# Sus scrofa PI4KA (1-phosphatidylinositol 4-kinase) [A0A287AIF1]

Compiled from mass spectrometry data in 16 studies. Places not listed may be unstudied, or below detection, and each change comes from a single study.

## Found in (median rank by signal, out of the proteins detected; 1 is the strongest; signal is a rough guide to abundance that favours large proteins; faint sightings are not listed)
• caudate nucleus | no. 640 of 5100 (1 study)
• cerebral cortex | no. 630 of 4600 (1 study)
• blood plasma | no. 340 of 1000 (1 study)
• anterior pituitary cells | no. 1000 of 6400 (1 study)
• endometrium | no. 2100 of 5100 (1 study)
• pancreas | no. 2500 of 6500 (2 studies, 1700 to 3300)
• lung lower lobe | no. 1800 of 3200 (1 study)
• lung | no. 2600 of 6100 (1 study)
• lung | no. 2300 of 4600 (1 study)
• lung upper lobe | no. 1900 of 2900 (1 study)
• pancreatic ductal organoids | no. 3200 of 8300 (1 study)
• granulosa cells | no. 2400 of 4300 (1 study)
• jejunum | no. 2300 of 3500 (1 study)
• kidney | no. 2200 of 3300 (1 study)
• cecum | no. 2500 of 3500 (1 study)
• left atrium | no. 3100 of 5200 (1 study)
• left ventricle | no. 3100 of 5000 (1 study)
• right ventricle | no. 3100 of 5000 (1 study)
• right atrium | no. 3200 of 5200 (1 study)

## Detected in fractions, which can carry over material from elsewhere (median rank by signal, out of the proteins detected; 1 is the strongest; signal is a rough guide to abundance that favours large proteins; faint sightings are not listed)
• gastric parietal cells, tubulovesicles | no. 180 of 2400 (1 study)
• gastric parietal cells, stimulation-associated vesicles | no. 210 of 2400 (1 study)

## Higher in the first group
• Duchenne muscular dystrophy model (DMD exon 52 deletion) vs wild type [skeletal muscle (tibialis cranialis) of 3.5-month-old pigs]: 1.8-fold (n=3)